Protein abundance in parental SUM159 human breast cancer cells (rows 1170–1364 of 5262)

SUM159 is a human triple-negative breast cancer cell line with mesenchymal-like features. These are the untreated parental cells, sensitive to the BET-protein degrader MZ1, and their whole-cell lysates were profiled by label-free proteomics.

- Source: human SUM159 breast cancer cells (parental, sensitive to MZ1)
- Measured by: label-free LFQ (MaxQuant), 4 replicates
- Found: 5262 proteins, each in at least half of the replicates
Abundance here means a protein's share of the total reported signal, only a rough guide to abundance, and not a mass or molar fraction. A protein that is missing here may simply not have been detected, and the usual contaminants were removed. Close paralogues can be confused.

gene,share (%)
SNRNP40,0.012
SCARB2,0.012
IDI1,0.012
RAI14,0.012
CPSF6,0.012
SNX1,0.012
DNMT1,0.012
TMEM109,0.012
HIBADH,0.012
DSG2,0.012
DAP3,0.012
NHERF1,0.012
GDF15,0.012
AK3,0.012
CLINT1,0.012
TCERG1,0.012
CLIP1,0.012
XPOT,0.012
GNL3,0.012
COX7A2,0.012
STT3B,0.012
SSR1,0.012
RAB5C,0.012
CEBPZ,0.012
UTP15,0.012
TOMM34,0.012
FHOD1,0.012
PGAM5,0.012
TRMT10C,0.012
PML,0.012
PFAS,0.011
SEC23IP,0.011
H1-10,0.011
H1-0,0.011
RPS15,0.011
ITPR3,0.011
CPSF7,0.011
HM13,0.011
PFDN5,0.011
DYNC1LI1,0.011
BAG2,0.011
KLC1,0.011
U2AF1,0.011
ERAP1,0.011
LUZP1,0.011
SDHB,0.011
XPO5,0.011
FAM98A,0.011
NEDD8,0.011
GPX8,0.011
GSPT1,0.011
PDHA1,0.011
SLK,0.011
ELOC,0.011
GNB1,0.011
ARHGAP18,0.011
ITPA,0.011
ITGA5,0.011
RPL37A,0.011
PRPF6,0.011
GGH,0.011
BTF3L4,0.011
CISD2,0.011
SPCS2,0.011
GSDME,0.011
VAPA,0.011
STAU1,0.011
AFG3L2,0.011
NMT1,0.011
SLC25A13,0.011
BOLA2,0.011
RAB34,0.011
RSU1,0.011
MYG1,0.011
ATXN10,0.011
SEPTIN10,0.011
SCAMP3,0.011
CYC1,0.011
CHERP,0.011
MYH14,0.011
AKR1C3,0.011
CNPY2,0.011
NUP153,0.011
CDC27,0.011
ASCC3,0.011
PTPN11,0.011
PSMB9,0.011
ATP13A1,0.011
NAE1,0.011
GRSF1,0.011
SNX2,0.011
SLC25A22,0.011
GTF2F2,0.011
GLG1,0.011
PDXDC1,0.011
MLEC,0.011
PMPCA,0.011
SRRM1,0.011
ATP2B1,0.011
DDX39A,0.011
LBR,0.011
CPOX,0.011
LIMCH1,0.011
SEC23B,0.011
CIRBP,0.01
NCAPG,0.01
EWSR1,0.01
EML4,0.01
POLR2B,0.01
GPC1,0.01
UROD,0.01
CPNE1,0.01
RAB10,0.01
NLN,0.01
COPS6,0.01
HLA-A,0.01
OSBP,0.01
TOP2B,0.01
NT5E,0.01
PDGFRB,0.01
FLII,0.01
TOMM40,0.01
DHCR7,0.01
TRIP6,0.01
NOSIP,0.01
GNA11,0.01
CUL4A,0.01
EBP,0.01
MRPL37,0.01
MAVS,0.01
POLR1C,0.01
CD55,0.01
LGALS3BP,0.01
RER1,0.01
RAB3GAP2,0.01
PSIP1,0.01
RANBP3,0.01
GMPPB,0.01
ACOT9,0.01
LYPLA1,0.01
SLC2A1,0.01
TCEA1,0.01
TBL2,0.01
USP39,0.01
MCAM,0.01
TMEM263,0.01
FLOT1,0.01
GBF1,0.01
PMPCB,0.01
HSPA4L,0.01
TXLNA,0.01
WDR36,0.01
VRK1,0.01
CERS2,0.0099
LRRFIP1,0.0099
NUP214,0.0099
CUL4B,0.0099
PPIF,0.0099
TP53BP1,0.0099
PSMG1,0.0099
TJP1,0.0099
ALG5,0.0099
GALK1,0.0099
CSNK2B,0.0098
UNC45A,0.0098
SEC24A,0.0098
SON,0.0098
HERC4,0.0098
BANF1,0.0098
ATP5MF,0.0098
AIP,0.0098
PRPF40A,0.0098
RAE1,0.0097
AHCYL1/AHCYL2,0.0097
ACBD3,0.0097
SCYL1,0.0097
WDR77,0.0097
ZMPSTE24,0.0097
ABCD3,0.0097
PAFAH1B1,0.0097
NOL11,0.0097
PABPN1,0.0096
SAFB,0.0096
NIT2,0.0096
UFD1,0.0096
FKBP2,0.0096
DHX37,0.0096
SNCA,0.0096
CMBL,0.0096
PPP6C,0.0096
ILK,0.0096
ACY1,0.0095
PLXNB2,0.0095
CDCP1,0.0095
ATOX1,0.0095